**Protein content of Madin-Darby bovine kidney (MDBK) cells 24 hours after caprine herpesvirus 1 infection [1-314 of 3149]**

Caprine herpesvirus 1 is a goat alphaherpesvirus of the varicellovirus genus that causes genital and respiratory disease and can also infect cattle cells. Bovine MDBK kidney epithelial cells were infected at a multiplicity of one virus per cell and harvested after 24 hours. Whole-cell protein was measured by isobaric-tag (iTRAQ) mass spectrometry, and identifications were matched against bovine proteins only, so viral proteins are not part of the list.

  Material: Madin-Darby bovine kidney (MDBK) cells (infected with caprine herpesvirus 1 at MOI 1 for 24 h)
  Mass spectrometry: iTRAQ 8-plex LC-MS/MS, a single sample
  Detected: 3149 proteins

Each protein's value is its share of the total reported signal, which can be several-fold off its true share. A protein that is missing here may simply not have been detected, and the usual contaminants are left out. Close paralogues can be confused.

Symbol	Protein	Share (ppm)
PLEC	Plectin	13000
MYH9	Myosin heavy chain 9	9800
AHNAK	AHNAK nucleoprotein	8000
VIM	Vimentin	7200
FLNA	Filamin A	6900
ACTB	Actin, cytoplasmic 1	6300
FLNC	Filamin C	5500
TLN1	Talin 1	5200
NES	Nestin	5000
HSPA8	Heat shock cognate 71 kDa protein	4800
HSP90AB1	Heat shock protein HSP 90-beta	4600
NCL	Uncharacterized protein	4500
KRT8	Keratin, type II cytoskeletal 8	4400
PKM2	Pyruvate kinase	4300
ACTN4	Alpha-actinin-4	3900
FLNB	Filamin B	3800
LMNA	Lamin A/C	3700
KRT18	KRT18 protein	3700
EZR	Ezrin	3600
UBA52	Ubiquitin-ribosomal protein eL40 fusion protein	3600
DYNC1H1	Cytoplasmic dynein 1 heavy chain 1	3400
EEF2	Elongation factor 2	3400
NUMA1	Nuclear mitotic apparatus protein 1	3200
FASN	Fatty acid synthase	3000
ANXA2	Annexin A2	3000
H1-3	Histone H1.3	3000
GAPDH	Glyceraldehyde-3-phosphate dehydrogenase	2900
MAP4	Microtubule-associated protein	2800
HIST2H2BE	Histone H2B	2700
HSPA5	Endoplasmic reticulum chaperone BiP	2700
HNRNPA2B1	Heterogeneous nuclear ribonucleoproteins A2/B1	2700
SPTAN1	Spectrin alpha, non-erythrocytic 1	2500
HNRNPM	Uncharacterized protein	2500
EIF3A	Eukaryotic translation initiation factor 3 subunit A	2500
TKT	TKT protein	2500
DDX5	DDX5 protein	2500
TUBB4B	Tubulin beta-4B chain	2500
VCL	Vinculin	2400
CCT2	T-complex protein 1 subunit beta	2400
VCP	Transitional endoplasmic reticulum ATPase	2400
P4HB	Protein disulfide-isomerase	2400
NPM	Nucleophosmin	2300
SLC25A6	ADP/ATP translocase 3	2300
ATP5F1A	ATP synthase subunit alpha	2300
HSPA4	Heat shock protein family A (Hsp70) member 4	2300
HSP90B1	Endoplasmin	2300
EIF4G1	Eukaryotic translation initiation factor 4 gamma 1	2300
HSPD1	60 kDa heat shock protein, mitochondrial	2300
EEF1A1	Elongation factor 1-alpha 1	2200
RRBP1	Ribosome binding protein 1	2200
ATP1A1	Sodium/potassium-transporting ATPase subunit alpha	2200
CKAP4	Cytoskeleton associated protein 4	2200
HSP90AA1	Heat shock protein HSP 90-alpha	2200
ALDOA	Fructose-bisphosphate aldolase	2100
MSN	Moesin	2100
MTHFD1	MTHFD1 protein	2100
PPL	Periplakin	2100
HSPA9	Stress-70 protein, mitochondrial	2100
RACK1	Small ribosomal subunit protein RACK1	2100
PDIA3	Protein disulfide-isomerase	2100
CCT8	T-complex protein 1 subunit theta	2100
CCT6A	T-complex protein 1 subunit zeta	2100
SPTBN1	Spectrin beta chain	2000
DCK	Histone H4	2000
LRPPRC	Leucine rich pentatricopeptide repeat containing	2000
PPIA	Peptidyl-prolyl cis-trans isomerase A	2000
ISG15	Ubiquitin-like protein ISG15	1900
TPR	Translocated promoter region, nuclear basket protein	1900
ATP5F1B	ATP synthase F(1) complex catalytic subunit beta, mitochondrial	1800
MYBBP1A	MYB binding protein 1a	1800
EPRS	Glutamyl-prolyl-tRNA synthetase	1700
PDIA4	Protein disulfide-isomerase A4	1700
ENO1	Alpha-enolase	1700
CCT3	T-complex protein 1 subunit gamma	1700
HNRNPK	Heterogeneous nuclear ribonucleoprotein K	1700
ACTN1	Alpha-actinin-1	1700
IQGAP1	IQ motif containing GTPase activating protein 1	1700
CCT4	T-complex protein 1 subunit delta	1700
CCT5	Chaperonin containing TCP1 subunit 5	1700
ANXA1	Annexin	1700
CRYAB	Alpha-crystallin B chain	1700
SND1	Staphylococcal nuclease domain-containing protein 1	1700
GPI	Glucose-6-phosphate isomerase	1600
EEF1G	Elongation factor 1-gamma	1600
UBA1	Ubiquitin-like modifier-activating enzyme 1	1600
HNRNPU	Heterogeneous nuclear ribonucleoprotein U (Scaffold attachment factor A)	1600
TPM1	Tropomyosin alpha-1 chain	1600
PGK1	Phosphoglycerate kinase 1	1600
NONO	Non-POU domain containing octamer binding	1600
MX1	Interferon-induced GTP-binding protein Mx1	1600
FUBP1	Far upstream element (FUSE) binding protein 1	1600
RPS3A	Small ribosomal subunit protein eS1	1600
TPI1	Triosephosphate isomerase	1600
TAGLN2	Transgelin-2	1600
EIF4A1	Eukaryotic initiation factor 4A-I	1600
MYH10	Myosin-10	1600
DDX21	DDX21 protein	1600
FKBP4	Peptidylprolyl isomerase	1600
HSPB1	Heat shock protein beta-1	1600
NME2	Nucleoside diphosphate kinase B	1600
RPS19	Small ribosomal subunit protein eS19	1500
TCP1	T-complex protein 1 subunit alpha	1500
AARS	AARS protein	1500
PA2G4	Proliferation-associated 2G4, 38kDa	1500
SUCLG2	Succinate--CoA ligase [GDP-forming] subunit beta, mitochondrial	1500
RPS4Y1	40S ribosomal protein S4	1500
STIP1	Stress-induced-phosphoprotein 1	1500
RPL19	Large ribosomal subunit protein eL19	1500
HIST2H3D	Histone H3	1500
MCM3	DNA helicase	1500
MYOF	Myoferlin	1500
LDHA	L-lactate dehydrogenase A chain	1500
GARS	GARS protein	1500
CCT7	T-complex protein 1 subunit eta	1500
CALR	CALR protein	1500
TUFM	Elongation factor Tu, mitochondrial	1400
KRT7	Keratin, type II cytoskeletal 7	1400
HK1	Hexokinase-1	1400
COPA	Coatomer subunit alpha	1400
HSPE1	10 kDa heat shock protein, mitochondrial	1400
RPS3	Small ribosomal subunit protein uS3	1400
SHMT2	Serine hydroxymethyltransferase, mitochondrial	1400
HYOU1	Hypoxia up-regulated protein 1 precursor	1400
ACO2	Aconitate hydratase, mitochondrial	1400
SFPQ	Splicing factor proline and glutamine rich	1400
PGD	6-phosphogluconate dehydrogenase, decarboxylating	1300
CLTC	Clathrin heavy chain 1	1300
TALDO1	Transaldolase	1300
KPNB1	Karyopherin subunit beta 1	1300
RPL3	Large ribosomal subunit protein uL3	1300
EIF3C	Eukaryotic translation initiation factor 3 subunit C	1300
PHB2	Prohibitin-2	1300
PDCD6IP	Programmed cell death 6 interacting protein	1300
WDR1	WD repeat-containing protein 1	1300
YWHAZ	14-3-3 protein zeta/delta	1300
PPIB	Peptidyl-prolyl cis-trans isomerase B	1300
TCOF1	Treacle ribosome biogenesis factor 1	1300
DARS	Aspartate--tRNA ligase, cytoplasmic	1300
PYGL	Glycogen phosphorylase, liver form	1200
SERBP1	SERPINE1 mRNA binding protein 1	1200
DHX9	ATP-dependent RNA helicase A	1200
KIF5B	Kinesin-like protein	1200
H2AFX	Histone H2A	1200
ILF3	Interleukin enhancer binding factor 3	1200
RANBP2	E3 SUMO-protein ligase RanBP2	1200
SCIN	Scinderin	1200
CSDE1	CSDE1 protein	1200
PARK7	Parkinson disease protein 7 homolog	1200
RPLP2	Large ribosomal subunit protein P2	1200
RPL8	Large ribosomal subunit protein uL2	1200
IMMT	MICOS complex subunit MIC60	1200
TRIM28	Tripartite motif containing 28	1200
RPL7A	Large ribosomal subunit protein eL8	1200
LAD1	Ladinin-1	1200
AKAP12	A-kinase anchoring protein 12	1200
GCN1	GCN1, eIF2 alpha kinase activator homolog	1200
HDLBP	High density lipoprotein binding protein	1200
CSE1L	Exportin-2	1200
MCM5	DNA helicase	1200
PGAM1	Phosphoglycerate mutase 1	1100
RPN1	Dolichyl-diphosphooligosaccharide--protein glycosyltransferase subunit 1	1100
ANXA3	Annexin	1100
KPNA2	Importin subunit alpha	1100
ZYX	Zyxin	1100
PFN1	Profilin-1	1100
TPM4	LOC535277 protein	1100
RPS7	Small ribosomal subunit protein eS7	1100
RPS9	Small ribosomal subunit protein uS4	1100
MDH2	Malate dehydrogenase, mitochondrial	1100
EIF5A	Eukaryotic translation initiation factor 5A-1	1100
PRDX1	Peroxiredoxin-1	1100
ITGA6	Integrin subunit alpha 6	1100
CTTN	Cortactin	1100
YARS	Tyrosine--tRNA ligase	1100
VDAC2	Non-selective voltage-gated ion channel VDAC2	1100
PABPC1	Polyadenylate-binding protein 1	1100
DDX1	DEAD (Asp-Glu-Ala-Asp) box polypeptide 1	1100
LOC101903301	Ribosomal protein L15	1000
IFIT1	Interferon induced protein with tetratricopeptide repeats 1	1000
HSPH1	Heat shock protein 105 kDa	1000
RPL10	Large ribosomal subunit protein uL16	1000
ST13	Heat shock 70kD protein binding protein	1000
RBMX	RNA-binding motif protein, X chromosome	1000
RPL26	Large ribosomal subunit protein uL24	1000
IDH3A	Isocitrate dehydrogenase	1000
NUDC	Nuclear migration protein nudC	1000
RAN	GTP-binding nuclear protein Ran	1000
AHCY	Adenosylhomocysteinase	1000
DSP	Desmoplakin	1000
DDX3X	DEAD-box helicase 3, X-linked	1000
MYO1D	Unconventional myosin-Id	1000
LMO7	LIM domain 7	1000
MATR3	MATR3 protein	980
ANXA6	Annexin A6	970
Q7M2Y2	Tumor-specific transplantation antigen P198 homolog p23	970
LOC100141266	Tubulin alpha chain	970
O62828	FGF-2 binding protein	970
PRPF8	PRPF8 protein	970
MYL6	Myosin light polypeptide 6	970
HDGF	Hepatoma-derived growth factor	960
ANXA5	Annexin	960
F1MKZ5	40S ribosomal protein S6	960
SLC25A3	Solute carrier family 25 member 3	960
GSPT1	G1 to S phase transition 1	960
MTA2	Metastasis associated 1 family member 2	960
RRM1	Ribonucleoside-diphosphate reductase	950
PHGDH	D-3-phosphoglycerate dehydrogenase	940
PSMA1	Proteasome subunit alpha type-1	940
PSMD1	PSMD1 protein	940
PARP1	Poly [ADP-ribose] polymerase	940
PRPF19	Pre-mRNA-processing factor 19	940
RPL23	Large ribosomal subunit protein uL14	940
STMN1	Stathmin	930
COPB2	Coatomer subunit beta'	930
HSPC321	HSPC321 protein	930
LMNB1	LMNB1 protein	930
SRRM2	Serine/arginine repetitive matrix 2	920
ANLN	Anillin actin binding protein	920
AKR1A1	Aldo-keto reductase family 1 member A1	920
CTNNA1	Catenin alpha-1	910
MDH1	Malate dehydrogenase, cytoplasmic	910
SMC4	Structural maintenance of chromosomes protein	910
MARS	Methionine--tRNA ligase, cytoplasmic	910
RPL12	Large ribosomal subunit protein uL11	900
eef1d	Eukaryotic translation elongation factor 1 delta transcript variant 2	900
FAM129A	Family with sequence similarity 129 member A	890
GANAB	Glucosidase II alpha subunit	890
RNH1	Ribonuclease/angiogenin inhibitor 1	880
EIF4B	Eukaryotic translation initiation factor 4B	880
CD2AP	CD2 associated protein	880
ARF1	ADP-ribosylation factor 1	880
MX2	Interferon-induced GTP-binding protein Mx2	880
PHB1	Prohibitin 1	880
LMNB2	Lamin B2	870
PCBP1	Poly(rC)-binding protein 1	870
SAFB	Scaffold attachment factor B1	870
NUP93	Nuclear pore complex protein Nup93	870
SRSF6	Serine/arginine-rich-splicing factor 6	870
ACLY	ATP-citrate synthase	860
CANX	Calnexin	860
ATAD3	ATPase family AAA domain-containing protein 3	860
CTNND1	Catenin delta 1	860
PML	Protein PML	860
BZW1	Basic leucine zipper and W2 domains 1	860
MCM6	DNA helicase	860
CAD	CAD protein	860
DLST	Dihydrolipoyllysine-residue succinyltransferase component of 2-oxoglutarate dehydrogenase complex, mitochondrial	850
AK2	Adenylate kinase 2, mitochondrial	850
ANXA4	Annexin A4	850
ATIC	Bifunctional purine biosynthesis protein ATIC	850
IARS	IARS protein	850
CALM2	Calmodulin	850
ADAR	Adenosine deaminase, RNA specific	850
SF3B2	SF3B2 protein	850
RPL13	60S ribosomal protein L13	840
RPS10	Small ribosomal subunit protein eS10	840
RANGAP1	Ran GTPase activating protein 1	830
RPS23	Small ribosomal subunit protein uS12	830
RPS2	Small ribosomal subunit protein uS5	830
HNRNPA1	Heterogeneous nuclear ribonucleoprotein A1	830
ARPC2	Actin-related protein 2/3 complex subunit 2	830
RPL6	Large ribosomal subunit protein eL6	830
CAND1	Cullin-associated NEDD8-dissociated protein 1	830
PPID	Peptidyl-prolyl cis-trans isomerase D	830
TARS1	Threonine--tRNA ligase 1, cytoplasmic	830
SRRT	Serrate RNA effector molecule homolog	830
CFDP2	Craniofacial development protein 2	830
RPL23AY	Ribosomal protein L23a Y-linked protein	830
RUVBL1	RuvB-like helicase	830
RPL35	Large ribosomal subunit protein uL29	820
AKR1B1	Aldo-keto reductase family 1 member B1	820
DDX39B	Spliceosome RNA helicase DDX39B	820
RPL28	Large ribosomal subunit protein eL28	820
EIF4G2	Eukaryotic translation initiation factor 4 gamma 2	820
PSMC2	26S proteasome regulatory subunit 7	810
DHX15	DEAH-box helicase 15	810
SERPINH1	Serpin H1	810
LDHB	L-lactate dehydrogenase B chain	800
PTBP1	Polypyrimidine tract-binding protein 1	800
ASS1	Argininosuccinate synthase	800
RPL4	Large ribosomal subunit protein uL4	800
BZW2	BZW2 protein	800
PSMA7	Proteasome subunit alpha type-7	800
NOLC1	Nucleolar and coiled-body phosphoprotein 1	800
THRAP3	Thyroid hormone receptor associated protein 3	790
UQCRC2	Cytochrome b-c1 complex subunit 2, mitochondrial	790
CAPZB	F-actin-capping protein subunit beta	790
PSMD2	26S proteasome non-ATPase regulatory subunit 2	790
ACTR2	Actin-related protein 2	790
SMC2	Structural maintenance of chromosomes protein	790
HSPA1B	Heat shock 70 kDa protein 1B	790
NASP	Nuclear autoantigenic sperm protein	790
TUBA4A	Tubulin alpha-4A chain	790
MYO1B	MYO1B protein	780
ALDH1A1	Aldehyde dehydrogenase 1A1	780
G3N1F5	Large ribosomal subunit protein uL18	780
KHSRP	KH-type splicing regulatory protein	780
DDOST	Dolichyl-diphosphooligosaccharide--protein glycosyltransferase 48 kDa subunit	780
ERC1	ELKS/RAB6-interacting/CAST family member 1	780
YWHAE	14-3-3 protein epsilon	780
SSB	Lupus La protein homolog	780
GDI2	Rab GDP dissociation inhibitor beta	780
FH	Fumarate hydratase	780
NOP2	NOP2 protein	780
IDH1	Isocitrate dehydrogenase	770
S100A4	Protein S100-A4	770
VAPB	Vesicle-associated membrane protein-associated protein B	770
IDH2	Isocitrate dehydrogenase [NADP], mitochondrial	770
CAP1	Adenylyl cyclase-associated protein 1	770
GSN	Gelsolin	770
GMPS	GMPS protein	770
ANXA8	Annexin A8	770
ASNS	Asparagine synthetase [glutamine-hydrolyzing]	760
SF3B1	Splicing factor 3b subunit 1	760

Cytoskeletal scaffolds lead the list: plectin, myosin 9, AHNAK, vimentin and filamins. Epithelial keratins 8 and 18, chaperones and translation factors follow. The interferon-induced protein IFI35 is detected, though well below the most abundant proteins, and very large proteins may rank higher here because they yield more peptides.